**Bltp2 (Bridge-like lipid transfer protein family member 2) in Mus musculus**

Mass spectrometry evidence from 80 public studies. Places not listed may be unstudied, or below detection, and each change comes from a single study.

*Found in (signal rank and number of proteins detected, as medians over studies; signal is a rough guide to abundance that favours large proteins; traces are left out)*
• femur	rank 200 of 6200 (1 study)
• pelvis	rank 300 of 6100 (1 study)
• forearm bone	rank 320 of 6400 (1 study)
• calvaria	rank 560 of 4600 (1 study)
• fetal liver HSPCs	rank 750 of 3800 (1 study)
• cortical GFP-negative cells	rank 980 of 4700 (1 study)
• gonadal white adipocytes	rank 2200 of 7600 (1 study)
• retina	rank 2400 of 6700 (2 studies, 2100 to 2700)
• striatum	rank 2800 of 7200 (4 studies, 2100 to 4600)
• soleus muscle	rank 2400 of 4900 (2 studies, 1600 to 3200)
• kidney	rank 3400 of 9000 (2 studies, 3200 to 3600)
• pancreas	rank 3200 of 7900 (1 study)
• round spermatids	rank 2800 of 6100 (2 studies, 2400 to 3200)
• midbrain	rank 2600 of 5100 (1 study)
• heart	rank 2800 of 5900 (3 studies, 2700 to 3800)
• Th17 cells	rank 3000 of 6000 (1 study)
• brain	rank 3000 of 5900 (7 studies, 2100 to 3400)
• diaphragm	rank 3100 of 6100 (1 study)
• cardiomyocytes	rank 3000 of 5800 (2 studies, 2800 to 3300)
• heart left ventricle	rank 2900 of 5100 (2 studies, 2500 to 3200)
• thalamus	rank 4000 of 8800 (1 study)
• brown adipose tissue	rank 3500 of 7000 (2 studies, 1800 to 5300)
• hippocampus	rank 3700 of 7300 (3 studies, 3200 to 4700)
• glomerulus	rank 2700 of 4000 (1 study)
• spermatogonia	rank 3300 of 5900 (2 studies, 2900 to 3700)
• prefrontal cortex	rank 3500 of 6400 (1 study)
• intestinal organoids	rank 3000 of 4600 (1 study)
• glomeruli	rank 4400 of 9700 (1 study)
• testis	rank 4100 of 7800 (4 studies, 3800 to 5100)
• left atrium	rank 3500 of 5500 (1 study)
• Hepa 1-6 cells	rank 4200 of 7800 (1 study)
• cerebellum	rank 3800 of 6300 (2 studies, 3400 to 4200)
• colon epithelial cells	rank 4200 of 7700 (1 study)
• jejunum	rank 4200 of 7600 (2 studies, 2700 to 5700)
• right ventricle	rank 3400 of 5100 (1 study)
• bone marrow-derived macrophages	rank 4300 of 8000 (2 studies, 3800 to 4800)
• microglia	rank 3800 of 6200 (2 studies, 3100 to 4500)
• hippocampal neurons	rank 4200 of 7300 (2 studies, 3900 to 4400)
• liver	rank 4100 of 7100 (3 studies, 1700 to 4800)
• subcutaneous adipose tissue	rank 4600 of 8700 (1 study)
• colon epithelium (Mus musculus with Citrobacter rodentium)	rank 3900 of 6300 (1 study)
• hypothalamus	rank 3800 of 6000 (1 study)
• IMG microglial cells	rank 4300 of 7700 (2 studies, 3700 to 5000)
• visceral adipose tissue	rank 4700 of 8700 (1 study)
• NIH-3T3 cells	rank 4200 of 6800 (1 study)
• right atrium	rank 3700 of 5500 (1 study)
• adipose tissue	rank 4100 of 6500 (1 study)
• spermatocytes	rank 4300 of 7000 (1 study)
• brain endothelial cells	rank 4500 of 7200 (1 study)
• spleen	rank 5000 of 8700 (2 studies, 4900 to 5000)
• kidney tubules	rank 4400 of 6600 (1 study)
• thoracic aorta	rank 5000 of 7900 (1 study)
• MIN6 cells	rank 5300 of 8300 (1 study)
• spinal cord macrophages	rank 5300 of 8400 (1 study)
• hepatoma cells	rank 5600 of 8600 (1 study)
• kidney glomerulus	rank 6000 of 8800 (1 study)
• primary neurons	rank 6200 of 9200 (1 study)

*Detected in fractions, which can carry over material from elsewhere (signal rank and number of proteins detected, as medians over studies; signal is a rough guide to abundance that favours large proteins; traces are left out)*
• brain, membranes	rank 920 of 3900 (1 study)
• gonadal white adipocytes, culture medium	rank 1200 of 6900 (1 study)

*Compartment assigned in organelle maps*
• endoplasmic reticulum and golgi apparatus	E14TG2a cells

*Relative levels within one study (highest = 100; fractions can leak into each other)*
• fractions of 4T1 cells: motile vesicles 100, 2800 g pellet 100, blebbisomes 45, large extracellular vesicles 21, down to small extracellular vesicles 9

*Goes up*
• CYLD-deficient vs wild-type, day 4 of reprogramming [mouse embryonic fibroblasts and early iPSC colonies during reprogramming with Yamanaka factors]: 3.5× (n=3)
• zygotene vs leptotene spermatocytes [sorted male germ cells from mouse testis]: 1.9× (n=3)

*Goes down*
• activated vs naive [primary B cells from mouse lymph nodes]: 7.7× (n=3)
• LPS and IL-4 (24 h) vs naive [CD19+ B cells sorted from lymph nodes of adult C57BL/6 mice]: 2.9× (n=3)
• anti-CD40 (40 h) vs naive [B cells purified from lymph nodes of adult C57BL/6 mice]: 1.8× (n=3)
• anti-IgM (40 h) vs naive [B cells purified from lymph nodes of adult C57BL/6 mice]: 6.2× (n=3)
• anti-IgM + anti-CD40 (40 h) vs naive [B cells purified from lymph nodes of adult C57BL/6 mice]: 3.9× (n=3)
• anti-IgM + anti-CD40 + IL-4 (40 h) vs naive [B cells purified from lymph nodes of adult C57BL/6 mice]: 2× (n=3)
• high-fat diet vs normal chow diet [interscapular brown adipose tissue of mice]: 1.4× (n=4)
• Pkp2 conditional knockout vs control [right ventricle of mice]: 1.3× (n=5)
• Mov10l1 conditional knockout vs littermate control [testes of adult mice]: 3× (n=5)

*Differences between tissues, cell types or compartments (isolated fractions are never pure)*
• MoVes vs small EVs [extracellular vesicles from mouse 4T1 breast cancer cells]: 10× higher (n=3)
• MoVes vs large EVs [extracellular vesicles from mouse 4T1 breast cancer cells]: 3.3× higher (n=3)
• liver vs brain [Mus musculus]: 1.6× lower (n=2)